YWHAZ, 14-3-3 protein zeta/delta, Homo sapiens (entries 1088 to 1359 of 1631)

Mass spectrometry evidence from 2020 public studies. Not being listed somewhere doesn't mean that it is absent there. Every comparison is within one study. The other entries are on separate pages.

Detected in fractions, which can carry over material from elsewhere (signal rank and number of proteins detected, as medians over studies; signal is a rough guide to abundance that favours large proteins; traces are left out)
• H69AR cells, membranes	no. 30 of 830 (1 study)
• COLO 205 cells, extracellular vesicles	no. 48 of 2100 (1 study)
• HEK293 cells, cytosol	no. 49 of 2200 (2 studies, 17 to 81)
• aorta, anion exchange early peak	no. 37 of 1200 (1 study)
• granulosa cells, culture medium	no. 10 of 85 (1 study)
• dental pulp stem cells, culture medium	no. 52 of 2300 (1 study)
• JEG-3 cells, extracellular vesicles (Homo sapiens with Zika virus)	no. 44 of 1600 (1 study)
• kidney organoids, extracellular matrix	no. 65 of 3500 (1 study)
• brain, total lysate	no. 36 of 1100 (1 study)
• PANC-1 cells, culture medium	no. 44 of 1600 (3 studies, 41 to 340)
• iPSC-derived astrocytes, culture medium	no. 62 of 3100 (1 study)
• A549 cells, late endosomes (Homo sapiens with Influenza A virus)	no. 94 of 7200 (1 study)
• HEK293F cells, cytoplasm	no. 84 of 5700 (1 study)
• prefrontal cortex, large extracellular vesicles	no. 36 of 1100 (1 study)
• U2OS cells, mitochondria-enriched membranes	no. 70 of 3900 (1 study)
• cerebral cortex, synaptosomes	no. 33 of 840 (1 study)
• HEK293 cells, soluble fraction	no. 75 of 4300 (1 study)
• MRC-5 cells, extracellular vesicles	no. 33 of 830 (1 study)
• frontal cortex, high-speed pellet	no. 38 of 1100 (1 study)
• H1299 cells, nuclear inclusions	no. 68 of 3300 (1 study)
• AGS cells, extracellular vesicles (Homo sapiens with Helicobacter pylori)	no. 47 of 1600 (1 study)
• A3.01 cells, extracellular vesicles	no. 33 of 770 (1 study)
• IMR-90 cells, soluble fraction	no. 100 of 7100 (1 study)
• MIA PaCa-2 cells, soluble fraction	no. 54 of 2000 (1 study)
• MDA-MB-468 cells, culture medium	no. 60 of 2400 (1 study)
• salivary pellicle, 3-min pellicle	no. 23 of 350 (1 study)
• RKO cells, culture medium	no. 58 of 2200 (1 study)
• LN-308 cells, culture medium	no. 41 of 1100 (1 study)
• SK-N-AS cells, plasma membrane	no. 84 of 4400 (1 study)
• substantia nigra, neuromelanin granules	no. 54 of 1800 (1 study)
• colorectal cancer cell lines, culture medium	no. 82 of 4100 (1 study)
• K562 cells, lysosomal insoluble fraction	no. 77 of 3600 (1 study)
• pancreatic cancer cell lines, culture medium	no. 83 of 4100 (1 study)
• cerebral cortex, synaptoneurosomes	no. 95 of 5400 (1 study)
• MCF7 cells, cytosol	no. 37 of 810 (1 study)
• breast cancer bone metastatic cells, Dact1 condensates	no. 43 of 1100 (1 study)
• white matter, extracellular vesicles	no. 78 of 3500 (1 study)
• 16HBE14o- cells, microvesicles (Homo sapiens with Mycobacteroides abscessus)	no. 89 of 4500 (1 study)
• H1650 cells, culture medium	no. 36 of 730 (1 study)
• HepG2 cells, culture medium	no. 45 of 1100 (1 study)
• cerebral cortex, insoluble fraction	no. 47 of 1200 (1 study)
• MOLM-14 cells, extracellular vesicles	no. 73 of 2800 (1 study)
• brain, extracellular vesicles	no. 68 of 2400 (2 studies, 35 to 100)
• virions (Human betaherpesvirus 5 with Homo sapiens)	no. 66 of 2300 (2 studies, 66 to 67)
• WI-26 fibroblasts, culture medium	no. 62 of 2000 (1 study)
• N/TERT keratinocytes, culture medium	no. 39 of 740 (1 study)
• engineered vascular tissue, ECM-enriched extract (guanidine)	no. 130 of 7800 (1 study)
• LN-18 cells, culture medium	no. 33 of 510 (1 study)
• MCF-7 cells, extracellular vesicles	no. 56 of 1500 (6 studies, 39 to 100)
• mesenchymal progenitors, culture medium	no. 20 of 190 (1 study)
• KG-1a cells, SMA-resistant membranes	no. 76 of 2700 (1 study)
• A549 cells, culture medium	no. 56 of 1400 (3 studies, 51 to 150)
• MDA-MB-231 cells, extracellular vesicles	no. 52 of 1200 (9 studies, middle half 22 to 79)
• brain, sarkosyl-insoluble fraction	no. 76 of 2500 (1 study)
• HS-5 cells, culture medium	no. 67 of 1900 (1 study)
• frontal cortex, sarkosyl-insoluble fraction	no. 58 of 1400 (2 studies, 34 to 83)
• MDA-MB-231 cells, culture medium	no. 76 of 2300 (4 studies, 15 to 130)
• HCC4011 cells, culture medium	no. 46 of 850 (1 study)
• BJ fibroblasts, protein aggregates	no. 61 of 1500 (1 study)
• RPE-1 cells, culture medium	no. 26 of 270 (2 studies, 8 to 44)
• SK-MEL-147 cells, extracellular vesicles	no. 36 of 500 (1 study)
• bone marrow mesenchymal stromal cells, culture medium	no. 71 of 1900 (1 study)
• brain white matter, myelin	no. 110 of 4600 (1 study)
• hTERT-RPE1 cells, culture medium	no. 38 of 540 (1 study)
• BxPC-3 cells, extracellular vesicles	no. 100 of 3600 (2 studies, 43 to 160)
• Caco-2 cells, culture medium	no. 76 of 2100 (2 studies, 35 to 120)
• dermal fibroblasts, culture medium	no. 66 of 1500 (2 studies, 62 to 69)
• MHCC97L cells, extracellular vesicles	no. 65 of 1500 (1 study)
• lung cancer cell lines, culture medium	no. 110 of 4100 (1 study)
• glioma cells, extracellular vesicles	no. 54 of 980 (1 study)
• umbilical vein endothelial cells, mitochondria	no. 93 of 2900 (1 study)
• AGS cells, extracellular vesicles	no. 66 of 1400 (1 study)
• stem cells from human exfoliated deciduous teeth, culture medium	no. 81 of 2100 (1 study)
• myotubes, culture medium	no. 88 of 2500 (1 study)
• mesenchymal stem cells, culture medium	no. 55 of 950 (1 study)
• cardiac progenitor cells, extracellular vesicles	no. 56 of 960 (2 studies, 25 to 86)
• ARPE-19 cells, early endosomes	no. 91 of 2600 (1 study)
• vascular smooth muscle cells, extracellular vesicles	no. 87 of 2300 (2 studies, 68 to 110)
• HCT116 cells, membranes	no. 100 of 3100 (2 studies, 41 to 160)
• T98G cells, culture medium	no. 39 of 450 (1 study)
• BLaER1 cells, chromatin	no. 130 of 4800 (1 study)
• cerebral cortex, microvessels	no. 140 of 6100 (1 study)
• SupT1 cells, virions (Homo sapiens with Human immunodeficiency virus 1)	no. 36 of 370 (1 study)
• MIHA cells, extracellular vesicles	no. 79 of 1800 (1 study)
• SiHa cells, cytoplasm	no. 87 of 2200 (1 study)
• KE-37 cells, centrosomes	no. 100 of 3000 (1 study)
• prefrontal cortex, extracellular matrix	no. 35 of 350 (1 study)
• activated naive B cells, organelles	no. 41 of 470 (1 study)
• brain, extracellular matrix	no. 66 of 1200 (1 study)
• U2OS cells, mitochondrial membranes	no. 120 of 3600 (1 study)
• bronchoalveolar lavage fluid, depleted of abundant proteins	no. 66 of 1200 (2 studies, 52 to 81)
• hippocampus, extracellular matrix	no. 43 of 500 (1 study)
• PLB-985 cells, extracellular vesicles	no. 75 of 1500 (1 study)
• OMM2.5 cells, extracellular vesicles	no. 78 of 1600 (1 study)
• MDA-MB-231 cells, sheddome supernatant	no. 89 of 2100 (1 study)
• Expi293F cells, extracellular vesicles	no. 100 of 2900 (1 study)
• IMR-5 cells, plasma membrane	no. 140 of 4500 (1 study)
• MDA-MB-231 cells, exosomes	no. 48 of 530 (1 study)
• adipose-derived mesenchymal stromal cells, culture medium	no. 63 of 880 (3 studies, 32 to 90)
• BxPC-3 cells, extracellular vesicles (Homo sapiens with Rattus norvegicus)	no. 66 of 960 (1 study)
• HPDE H6c7 cells, culture medium	no. 48 of 510 (1 study)
• PLB-985 cells, extracellular vesicles (Homo sapiens with Aspergillus fumigatus)	no. 83 of 1500 (1 study)
• HepaRG cells, culture medium	no. 54 of 640 (1 study)
• Ewing sarcoma xenograft tumors, plasma membrane (Homo sapiens with Mus musculus)	no. 92 of 1800 (1 study)
• Caco-2 cells, extracellular vesicles	no. 88 of 1700 (1 study)
• cerebral organoids, extracellular vesicles	no. 77 of 1300 (1 study)
• ascites, extracellular vesicles	no. 88 of 1600 (2 studies, 40 to 140)
• MIA PaCa-2 cells, culture medium	no. 110 of 2500 (3 studies, 24 to 320)
• JEG-3 cells, extracellular vesicles	no. 88 of 1600 (1 study)
• bone marrow mesenchymal stem cells, culture medium	no. 60 of 760 (2 studies, 60 to 61)
• HCA2 fibroblasts, cytosol	no. 38 of 300 (1 study)
• brain microvascular endothelial cells, extracellular vesicles (Homo sapiens with Escherichia coli)	no. 78 of 1200 (1 study)
• HUVEC, extracellular matrix deposit	no. 93 of 1700 (1 study)
• blood plasma, extracellular vesicles	no. 64 of 780 (12 studies, middle half 47 to 110)
• amniotic mesenchymal stem cells, culture medium	no. 71 of 970 (1 study)
• H1975 cells, culture medium	no. 70 of 920 (2 studies, 40 to 99)
• MCF7 cells, membrane and organelle fraction	no. 98 of 1800 (1 study)
• SU-DHL-5 cells, chromatin	no. 140 of 3400 (1 study)
• cancer-associated fibroblasts, culture medium	no. 150 of 4100 (1 study)
• T128 cells, cell surface	no. 120 of 2800 (1 study)
• aorta, anion exchange late peak	no. 82 of 1200 (1 study)
• adipocytes, culture medium	no. 95 of 1600 (1 study)
• ASC52telo cells, extracellular vesicles	no. 150 of 3700 (1 study)
• aortic valve, extracellular vesicles	no. 73 of 900 (1 study)
• KM12L4a cells, culture medium	no. 130 of 2700 (1 study)
• T cells, extracellular vesicles	no. 58 of 560 (1 study)
• mesenchymal stromal cells, extracellular vesicles	no. 120 of 2200 (1 study)
• induced pluripotent stem cells, mitochondria-enriched membranes	no. 140 of 3300 (1 study)
• HT-1197 cells, amyloid fraction	no. 96 of 1500 (1 study)
• 786-O cells, extracellular vesicles	no. 66 of 690 (1 study)
• bone marrow, extracellular vesicles	no. 78 of 950 (1 study)
• Jurkat cells, extracellular vesicles	no. 140 of 3100 (2 studies, 120 to 160)
• IMR-90 cells, insoluble fraction	no. 220 of 7300 (1 study)
• salivary pellicle, pellicle	no. 54 of 450 (1 study)
• stomach, ultrafiltrate fraction (<10 kDa)	no. 52 of 410 (1 study)
• colorectal cancer organoids, culture medium	no. 160 of 3700 (1 study)
• NCI-H2081 cells, culture medium	no. 100 of 1400 (1 study)
• gastric mucus, mucus	no. 84 of 970 (1 study)
• substantia nigra pars compacta, neuromelanin granules	no. 93 of 1200 (1 study)
• saliva, extracellular vesicles	no. 71 of 660 (3 studies, 44 to 120)
• T-47D cells, extracellular vesicles	no. 73 of 690 (1 study)
• HEK293T cells, microsomes	no. 220 of 6400 (1 study)
• keratinocytes, culture medium	no. 100 of 1400 (2 studies, 28 to 180)
• H2228 cells, culture medium	no. 100 of 1300 (1 study)
• K562 cells, extracellular vesicles	no. 120 of 1700 (2 studies, 77 to 160)
• HUVEC, extracellular vesicles (Homo sapiens with Zika virus)	no. 72 of 660 (1 study)
• leukocyte- and platelet-rich fibrin, culture medium	no. 84 of 900 (1 study)
• spinal cord, synaptoneurosomes	no. 210 of 5500 (1 study)
• Huh7 cells, cytoplasm	no. 210 of 5700 (1 study)
• hemodialysis filter membrane eluate, eluate	no. 93 of 1000 (1 study)
• urine, extracellular vesicles	no. 100 of 1300 (10 studies, middle half 83 to 270)
• Kelly cells, culture medium	no. 76 of 690 (1 study)
• NB-19 cells, culture medium	no. 80 of 750 (1 study)
• keratinocytes, integrin adhesion complexes	no. 110 of 1500 (1 study)
• placental mesenchymal stromal cells, extracellular vesicles	no. 87 of 880 (1 study)
• SW1573 cells, culture medium	no. 92 of 970 (1 study)
• spinal cord, insoluble fraction	no. 78 of 690 (1 study)
• PANC-1 cells, extracellular vesicles	no. 150 of 2500 (1 study)
• brain tumor, extracellular matrix	no. 55 of 340 (1 study)
• cerebellum, extracellular matrix	no. 59 of 390 (1 study)
• dermal fibroblasts, microfibrils	no. 49 of 270 (1 study)
• HD-MB03 cells, nucleus	no. 140 of 2200 (1 study)
• 16HBE14o- cells, microvesicles	no. 190 of 3800 (1 study)
• frontal cortex, extracellular matrix	no. 92 of 900 (1 study)
• amniotic fluid, depleted of abundant proteins (Homo sapiens with Human cytomegalovirus)	no. 95 of 960 (1 study)
• fibroblasts, culture medium	no. 71 of 510 (2 studies, 69 to 73)
• hippocampus, extracellular vesicles	no. 93 of 870 (1 study)
• NALM-6 cells, SMA-resistant membranes	no. 76 of 580 (1 study)
• spinal microtissues, culture medium	no. 92 of 830 (1 study)
• prefrontal cortex, small extracellular vesicles	no. 73 of 510 (1 study)
• H1703 cells, culture medium	no. 110 of 1100 (1 study)
• endometrial tumor, extracellular vesicles	no. 99 of 900 (1 study)
• retina, extracellular vesicles	no. 120 of 1300 (1 study)
• prefrontal cortex, extracellular vesicles	no. 96 of 820 (1 study)
• red blood cells, membranes	no. 94 of 770 (2 studies, 62 to 120)
• subventricular zone, extracellular matrix	no. 89 of 700 (1 study)
• lung microvascular endothelial cells, culture medium	no. 58 of 300 (1 study)
• U2OS cells, microtubule-enriched residue	no. 180 of 2800 (1 study)
• aorta, whole extract	no. 120 of 1200 (1 study)
• caudate nucleus, extracellular vesicles	no. 99 of 840 (1 study)
• HBEC34-KT cells, culture medium	no. 130 of 1400 (1 study)
• HEK293T cells, extracellular vesicles	no. 170 of 2300 (4 studies, 100 to 220)
• IMR-90 cells, culture medium	no. 59 of 270 (1 study)
• U2OS cells, nucleus	no. 200 of 3100 (1 study)
• liver, S9 fraction	no. 100 of 850 (1 study)
• skin, cellular extract	no. 140 of 1500 (1 study)
• SH-SY5Y cells, cell surface	no. 170 of 2300 (1 study)
• virions (Zaire ebolavirus with Homo sapiens)	no. 210 of 3300 (1 study)
• H522 cells, culture medium	no. 130 of 1300 (1 study)
• K562 cells, NP-40-soluble fraction	no. 270 of 5400 (1 study)
• PC-3 cells, membranes	no. 250 of 4600 (1 study)
• cingulate gyrus, sarkosyl-insoluble fraction	no. 120 of 1100 (1 study)
• monocyte-derived macrophages, cell surface	no. 110 of 890 (1 study)
• cardiac fibroblasts, culture medium	no. 47 of 160 (1 study)
• brain microvascular endothelial cells, extracellular vesicles	no. 140 of 1500 (3 studies, 110 to 680)
• red blood cells, membrane vesicles	no. 75 of 410 (1 study)
• neutrophils, neutrophil extracellular traps	no. 74 of 400 (2 studies, 40 to 110)
• A549 cells, cytosol	no. 54 of 210 (1 study)
• wound fluid, peptide fraction (<30 kDa filtrate)	no. 110 of 840 (1 study)
• platelet releasate, secreted proteins	no. 50 of 170 (1 study)
• AC16 cells, extracellular vesicles	no. 170 of 2000 (1 study)
• stomach, ultrafiltrate below 10 kDa	no. 160 of 1700 (1 study)
• breast adipose tissue, extracellular vesicles	no. 180 of 2300 (1 study)
• Jurkat cells, SMA-resistant membranes	no. 150 of 1500 (1 study)
• HEK293 cells, nucleoplasm	no. 240 of 3700 (2 studies, 35 to 440)
• melanoma cells, 80S monosomes	no. 62 of 250 (1 study)
• HCC4018 cells, culture medium	no. 150 of 1500 (1 study)
• breast milk, milk serum	no. 57 of 200 (1 study)
• HEK293F cells, cytosol	no. 220 of 2900 (1 study)
• LN-229 cells, culture medium	no. 57 of 200 (1 study)
• SH-SY5Y cells, mitochondria	no. 220 of 3000 (1 study)
• BJAB cells, cell surface	no. 130 of 940 (1 study)
• bronchial epithelial cells, apical secretome	no. 93 of 500 (1 study)
• ARPE-19 cells, late endosomes	no. 200 of 2400 (1 study)
• skin fibroblasts, extracellular vesicles	no. 95 of 520 (1 study)
• U251 cells, culture medium	no. 60 of 200 (1 study)
• middle frontal gyrus, membranes	no. 170 of 1700 (1 study)
• IGR37 cells, insoluble secretome fraction	no. 87 of 420 (1 study)
• MIA PaCa-2 cells, membranes	no. 200 of 2300 (1 study)
• adipose-derived stem cells, culture medium	no. 110 of 700 (1 study)
• HEK293T cells, culture medium	no. 170 of 1600 (1 study)
• YTS-1 cells, extracellular vesicles	no. 90 of 410 (1 study)
• HEK293 cells, extracellular vesicles	no. 120 of 770 (1 study)
• stromal vascular fraction, extracellular vesicles	no. 89 of 390 (1 study)
• N/TERT keratinocytes, cell surface	no. 240 of 2800 (1 study)
• Expi293F cells, ribosomes	no. 91 of 410 (1 study)
• HEK293T cells, lysosomes	no. 240 of 2700 (1 study)
• osteochondral explant culture medium, culture medium	no. 96 of 450 (1 study)
• articular cartilage explants, culture medium	no. 98 of 460 (1 study)
• K562 cells, lysosomes	no. 280 of 3700 (1 study)
• HCT116 cells, nucleus	no. 280 of 3500 (3 studies, 42 to 710)
• MT-2 cells, extracellular vesicles (Homo sapiens with human T-lymphotropic virus 1)	no. 110 of 570 (1 study)
• Jurkat cells, nucleus	no. 210 of 1900 (1 study)
• K562 cells, SMA-resistant membranes	no. 130 of 710 (1 study)
• HEK293T cells, FUS droplets	no. 230 of 2400 (1 study)
• dermis, salt-extractable matrix	no. 120 of 640 (1 study)
• aorta, heparin cation exchange peak	no. 210 of 1900 (1 study)
• HEK293 cells, mitochondria	no. 270 of 3100 (6 studies, 160 to 610)
• blood plasma, depleted of abundant proteins	no. 180 of 1300 (8 studies, middle half 84 to 310)
• HCT116 cells, mitochondria	no. 260 of 2700 (1 study)
• IMR-90 cells, lysosomes	no. 180 of 1300 (1 study)
• DiFi cells, extracellular nanoparticles	no. 180 of 1300 (1 study)
• lens, urea-insoluble fraction	no. 99 of 400 (1 study)
• coronary artery endothelial cells, nucleus	no. 170 of 1200 (1 study)
• HAP1 cells, mitochondria	no. 260 of 2700 (1 study)
• cerebral cortex, sarkosyl-insoluble fraction	no. 220 of 1800 (1 study)
• HF-TERT fibroblasts, cell surface (Homo sapiens with human cytomegalovirus)	no. 220 of 1700 (1 study)
• iPSC-derived cardiac fibroblast matrix, decellularized extracellular matrix	no. 390 of 5700 (1 study)
• blood serum, depleted of abundant proteins	no. 180 of 1200 (1 study)
• breast, extracellular matrix	no. 120 of 540 (1 study)
• MOLM-13 cells, mitochondria	no. 240 of 2100 (1 study)
• skin, amyloid fibril extract	no. 230 of 1900 (1 study)
• Brodmann area 39 cortex, sarkosyl-insoluble fraction	no. 180 of 1200 (1 study)
• glioblastoma cells, mitochondria-associated membranes	no. 460 of 7500 (1 study)
• carotid atherosclerotic plaque, extracellular vesicles	no. 170 of 980 (2 studies, 140 to 200)
• SH-SY5Y cells, extracellular neuromelanin-like granules	no. 230 of 1900 (1 study)
• liver, RIPA-soluble fraction	no. 260 of 2200 (1 study)
• iPSC-derived cortical neurons, insoluble fraction	no. 310 of 3200 (1 study)
• primary NK cells, extracellular vesicles	no. 230 of 1700 (1 study)
• HEK293 cells, nucleus	no. 190 of 1200 (1 study)
• trophectoderm stem cells, nanovesicles	no. 260 of 2100 (1 study)
• MDA-MB-231 cells, perchloric acid-soluble fraction	no. 130 of 540 (1 study)
• blood, depleted of abundant proteins	no. 150 of 710 (1 study)
• HepG2 cells, mitochondria	no. 240 of 1700 (1 study)
• HEK293F cells, nucleus	no. 420 of 5100 (1 study)
• HL-60 cells, nucleus	no. 260 of 1900 (1 study)
• metastatic melanoma tissue, extracellular vesicles	no. 460 of 6000 (1 study)
• fibroblasts, ribosomes	no. 120 of 400 (1 study)
• LNCaP cells, extracellular vesicles	no. 380 of 3800 (1 study)
• KU812 cells, RNA-binding proteome	no. 230 of 1400 (1 study)
• MCF-12F cells, mitochondria	no. 280 of 2100 (1 study)
• atherosclerotic plaque, culture medium	no. 130 of 470 (1 study)